**Glucosylglycerol**

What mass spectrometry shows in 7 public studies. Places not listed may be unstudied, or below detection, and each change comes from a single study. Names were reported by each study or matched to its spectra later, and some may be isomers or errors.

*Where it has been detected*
- sea ice (microbial community); 2 studies
- cultured cells (Fragilariopsis cylindrus); 1 study
- cultured cells (Navicula pelliculosa); 1 study
- cultured cells (Navicula perminuta); 1 study
- cultured cells (Nitzschia lecointei); 1 study
- leaf (Panicum maximum); 1 study
- open ocean surface seawater (microbial community); 1 study
- seawater (microbial community); 1 study
- oceanic water column (microbial community); 1 study

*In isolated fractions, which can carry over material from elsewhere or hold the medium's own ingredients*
- surface seawater, particulate matter (microbial community); 1 study

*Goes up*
- 18:00 vs 06:00 sampling time — particulate microbial community from surface seawater (15 m) of the North Pacific Subtropical Gyre — 1.9x (n=21)

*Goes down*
- 4 °C vs -1 °C, at salinity 32 — axenic cultures of the Antarctic sea-ice diatom Nitzschia lecointei — 2.2x (n=3)
- 4 °C vs -1 °C, at salinity 40 — axenic cultures of the Antarctic sea-ice diatom Nitzschia lecointei — 2x (n=3)

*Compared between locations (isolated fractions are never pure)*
- sea-ice meltwater vs seawater — particulate matter from sea-ice meltwater near Palmer Station, western Antarctic Peninsula vs particulate matter from surface seawater near Palmer Station, western Antarctic Peninsula — 6.9x lower (n=3)